# PPIAL4F Peptidyl-prolyl cis-trans isomerase A-like 4F, Homo sapiens

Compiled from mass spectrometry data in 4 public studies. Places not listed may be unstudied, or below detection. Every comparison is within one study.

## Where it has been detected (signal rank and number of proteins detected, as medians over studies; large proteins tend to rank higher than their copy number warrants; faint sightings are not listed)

* aortic smooth muscle cells; rank 34 of 5300 (1 study)
* semen; rank 170 of 1800 (1 study)
* seminal plasma; rank 130 of 780 (1 study)
* SiHa cells; rank 580 of 1400 (1 study)
* C-33 A cells; rank 790 of 1400 (1 study)
* spleen; rank 1600 of 3200 (1 study)